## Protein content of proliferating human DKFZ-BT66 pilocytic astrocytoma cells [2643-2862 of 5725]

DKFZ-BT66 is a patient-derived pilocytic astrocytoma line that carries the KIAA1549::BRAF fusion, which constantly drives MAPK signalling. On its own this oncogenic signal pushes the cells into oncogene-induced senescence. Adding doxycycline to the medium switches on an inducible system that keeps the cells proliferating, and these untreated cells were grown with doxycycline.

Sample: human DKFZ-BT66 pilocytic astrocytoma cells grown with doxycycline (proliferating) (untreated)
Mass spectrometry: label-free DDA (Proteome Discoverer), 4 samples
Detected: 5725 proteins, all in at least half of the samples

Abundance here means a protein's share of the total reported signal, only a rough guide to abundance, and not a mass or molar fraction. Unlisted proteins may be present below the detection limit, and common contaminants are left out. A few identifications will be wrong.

STAMBPL1 | 24 ppm
IFIT5 | 24 ppm
DYNLT3 | 24 ppm
DTX3L | 24 ppm
CCDC124 | 24 ppm
ACSF2 | 24 ppm
UBXN4 | 24 ppm
NELFE | 24 ppm
PTPRG | 24 ppm
ARPC1A | 24 ppm
MAPK9 | 24 ppm
ARHGAP18 | 24 ppm
MGAT2 | 24 ppm
GTF2F2 | 24 ppm
SRPX | 24 ppm
RPAP3 | 24 ppm
TEX10 | 24 ppm
CA12 | 24 ppm
EXOC2 | 24 ppm
SP1 | 24 ppm
PRPF38A | 24 ppm
EBNA1BP2 | 24 ppm
MSI1 | 24 ppm
GGT5 | 24 ppm
ERC1 | 24 ppm
RAD23A | 24 ppm
PCBP3 | 24 ppm
NDUFS7 | 24 ppm
CIAO2B | 24 ppm
MRPL49 | 24 ppm
PTPRE | 24 ppm
TRIM3 | 24 ppm
SSR3 | 24 ppm
ATAD1 | 24 ppm
ACY1 | 24 ppm
UBE2E3 | 24 ppm
BTN3A1 | 24 ppm
ALDH1L2 | 24 ppm
BTF3L4 | 24 ppm
EFR3A | 23 ppm
XRCC1 | 23 ppm
NAPG | 23 ppm
ARMC1 | 23 ppm
MEX3B | 23 ppm
NFIC | 23 ppm
N4BP1 | 23 ppm
ENG | 23 ppm
LSM14A | 23 ppm
DDX20 | 23 ppm
GRK2 | 23 ppm
EXOSC5 | 23 ppm
BLVRB | 23 ppm
GLRX5 | 23 ppm
DLGAP4 | 23 ppm
ELMO2 | 23 ppm
MRPL58 | 23 ppm
GNE | 23 ppm
GATAD2B | 23 ppm
WDR36 | 23 ppm
FUT8 | 23 ppm
EXOSC3 | 23 ppm
FMNL3 | 23 ppm
ERGIC2 | 23 ppm
WARS2 | 23 ppm
FAHD2A | 23 ppm
SYNRG | 23 ppm
VAMP3 | 23 ppm
DNAJC7 | 23 ppm
HIF1AN | 23 ppm
STRN3 | 23 ppm
PPP4R3A | 23 ppm
CD93 | 23 ppm
FKBP15 | 23 ppm
JMJD6 | 23 ppm
EMG1 | 23 ppm
SLC49A4 | 23 ppm
SNX18 | 23 ppm
DDX47 | 23 ppm
PCDH7 | 23 ppm
NBN | 23 ppm
TMX4 | 23 ppm
RAB12 | 23 ppm
DDX50 | 23 ppm
C11orf68 | 23 ppm
MRPS18B | 23 ppm
STAM | 23 ppm
WDR44 | 23 ppm
ARMC10 | 23 ppm
TWSG1 | 23 ppm
DHODH | 23 ppm
SLC25A10 | 23 ppm
STRN | 23 ppm
CCDC6 | 23 ppm
AKAP13 | 23 ppm
ZW10 | 23 ppm
MOB4 | 23 ppm
VAC14 | 22 ppm
PLCD1 | 22 ppm
HSD17B11 | 22 ppm
GNAI1 | 22 ppm
CD2AP | 22 ppm
KIFBP | 22 ppm
SLC35A4 | 22 ppm
SYAP1 | 22 ppm
NPM3 | 22 ppm
MPI | 22 ppm
MFAP1 | 22 ppm
IRAK1 | 22 ppm
FASTKD2 | 22 ppm
DERA | 22 ppm
LSM2 | 22 ppm
ABHD16A | 22 ppm
RELA | 22 ppm
LBR | 22 ppm
GOLPH3 | 22 ppm
YTHDF3 | 22 ppm
UFM1 | 22 ppm
RANBP9 | 22 ppm
CLGN | 22 ppm
CYP20A1 | 22 ppm
CENPB | 22 ppm
RASA1 | 22 ppm
GRWD1 | 22 ppm
RHOT1 | 22 ppm
MEDAG | 22 ppm
ARHGEF1 | 22 ppm
RBPJ | 22 ppm
MYL9 | 22 ppm
MRPL47 | 22 ppm
NIFK | 22 ppm
RAB2B | 22 ppm
CHORDC1 | 22 ppm
SRA1 | 22 ppm
KPNA1 | 22 ppm
ASH2L | 22 ppm
SNX5 | 22 ppm
PLPBP | 22 ppm
IWS1 | 22 ppm
WDR26 | 22 ppm
MTFR1L | 22 ppm
PHF2 | 22 ppm
CARS2 | 22 ppm
CHMP5 | 22 ppm
COL14A1 | 22 ppm
DHRS7B | 21 ppm
AIDA | 21 ppm
SETD7 | 21 ppm
CEBPD | 21 ppm
ITPRID2 | 21 ppm
LSM4 | 21 ppm
CZIB | 21 ppm
GSK3A | 21 ppm
ALDH16A1 | 21 ppm
LAMTOR1 | 21 ppm
LARP7 | 21 ppm
PHIP | 21 ppm
CRYL1 | 21 ppm
ATP6V1H | 21 ppm
PYCR1 | 21 ppm
SPCS2 | 21 ppm
MRPL4 | 21 ppm
PSME4 | 21 ppm
STK24 | 21 ppm
POGLUT2 | 21 ppm
NHP2 | 21 ppm
XAB2 | 21 ppm
PSMD10 | 21 ppm
PNKP | 21 ppm
RRP12 | 21 ppm
ANXA3 | 21 ppm
GTPBP1 | 21 ppm
COA7 | 21 ppm
AP1S1 | 21 ppm
BAG3 | 21 ppm
ARHGEF40 | 21 ppm
NDUFA3 | 21 ppm
EML4 | 21 ppm
TRNT1 | 21 ppm
PHF3 | 21 ppm
AKT1 | 21 ppm
NUDCD1 | 21 ppm
SLC44A2 | 21 ppm
YAP1 | 21 ppm
NOMO1 | 21 ppm
THBS2 | 21 ppm
WDR74 | 20 ppm
STRIP1 | 20 ppm
ARF5 | 20 ppm
FUNDC2 | 20 ppm
RAB9A | 20 ppm
SGPP1 | 20 ppm
RAP2B | 20 ppm
ATP6V0C | 20 ppm
TOR1B | 20 ppm
ALG5 | 20 ppm
HMGN1 | 20 ppm
SH3GLB2 | 20 ppm
NTMT1 | 20 ppm
TACC1 | 20 ppm
PTRH2 | 20 ppm
INA | 20 ppm
CAMK2G | 20 ppm
EXOSC2 | 20 ppm
CYP51A1 | 20 ppm
LARP4 | 20 ppm
SMN1 | 20 ppm
POLDIP3 | 20 ppm
NELFCD | 20 ppm
TRIP11 | 20 ppm
MRPS23 | 20 ppm
PARP14 | 20 ppm
AAK1 | 20 ppm
DNAJC19 | 20 ppm
EXOC4 | 20 ppm
UBE2S | 20 ppm
POLR2J | 20 ppm
LSM12 | 20 ppm
SYNJ2 | 20 ppm
MIX23 | 20 ppm
EOGT | 20 ppm